Horse superficial digital flexor tendon fascicles at one to two years versus three to six months

Fascicles of the energy-storing superficial digital flexor tendon were laser-microdissected from young horses aged one to two years and compared with those of foals aged about three to six months. Both groups are weight-bearing, so the comparison covers later postnatal maturation of the collagen-rich load-bearing compartment.

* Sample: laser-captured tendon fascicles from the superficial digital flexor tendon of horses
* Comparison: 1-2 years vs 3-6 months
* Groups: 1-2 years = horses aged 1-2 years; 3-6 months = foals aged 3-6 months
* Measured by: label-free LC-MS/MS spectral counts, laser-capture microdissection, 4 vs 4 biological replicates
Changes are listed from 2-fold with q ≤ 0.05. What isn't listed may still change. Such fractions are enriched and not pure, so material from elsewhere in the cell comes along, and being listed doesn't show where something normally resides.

Of 561 proteins compared, 8 were higher and 3 lower in “1-2 years” than in “3-6 months”.

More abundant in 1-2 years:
* Catalase (CAT) [F7D854]; 9.9×, 4/4 agree
* Fibronectin (FN1) [Q28377]; 5.5×, 4/4 agree
* Lumican (LUM) [A0A9L0T021]; 4.2×, 4/4 agree
* Cartilage oligomeric matrix protein (COMP) [F6U3D3]; 3.8×, 4/4 agree
* Thrombospondin-4 (THBS4) [F7E0P3]; 3.7×, 4/4 agree
* Cartilage intermediate layer protein 2 (CILP2) [F7CCP9]; 2.5×, 4/4 agree

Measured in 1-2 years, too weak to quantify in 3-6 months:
* Cartilage intermediate layer protein (CILP) [F7C2J3]; 4/4 replicates
* Milk fat globule EGF and factor V/VIII domain containing (MFGE8) [F7B0S3]; 4/4 replicates

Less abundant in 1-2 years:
* Collagen alpha-1(XIV) chain (COL14A1) [A0A9L0RD15]; 11×, 4/4 agree
* Elongation factor 1-alpha 1 (EEF1A1) [A2Q0Z0]; 6.8×, 4/4 agree

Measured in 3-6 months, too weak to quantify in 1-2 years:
* Tenascin XB (TNXB) [A0A9L0RCA7]; 4/4 replicates

Proteins rising in the older tendons are largely matrix components typical of mature, loaded tendon: cartilage oligomeric matrix protein, thrombospondin-4, lumican, fibronectin and the cartilage intermediate layer proteins, along with the antioxidant enzyme catalase. Collagen XIV, which is linked to early collagen fibril assembly, drops about elevenfold, and tenascin-X is detected only in the younger group.